## tcof1.S, Treacher Collins-Franceschetti syndrome 1 S homeolog isoform X9, Xenopus laevis

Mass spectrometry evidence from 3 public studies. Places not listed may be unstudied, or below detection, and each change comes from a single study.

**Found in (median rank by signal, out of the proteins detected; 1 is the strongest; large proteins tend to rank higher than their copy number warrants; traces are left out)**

oocytes [no. 3500 of 5100 (1 study)]

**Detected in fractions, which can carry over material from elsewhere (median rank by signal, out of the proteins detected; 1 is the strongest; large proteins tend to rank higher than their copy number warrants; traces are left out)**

egg extract, chromatin [no. 290 of 1200 (1 study)]

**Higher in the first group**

sucrose gradient fraction 10 of interphase egg extract from Xenopus laevis | Ran-L43E and PEG 3350 (lamin assembly conditions) vs buffer only | 2.3× (n=3)

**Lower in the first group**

chromatin-bound proteins from sperm chromatin incubated in Xenopus laevis egg extract | UV-C (2000 J/m2) treated vs untreated sperm chromatin, both in mock-depleted extract | 1.5× (n=4)

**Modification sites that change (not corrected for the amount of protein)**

S1510 phosphorylation (A0A8J0UUW3): progesterone-matured Xenopus laevis oocytes injected with HA-TRIM21 mRNA | Gwl depletion vs control antibody, 4 h after germinal vesicle breakdown | quantified only in control GVBD+4h (n=5)
T719 phosphorylation (A0A8J0UUW3): progesterone-matured Xenopus laevis oocytes injected with HA-TRIM21 mRNA | Gwl depletion vs control antibody, at germinal vesicle breakdown | 6.6× lower (n=5)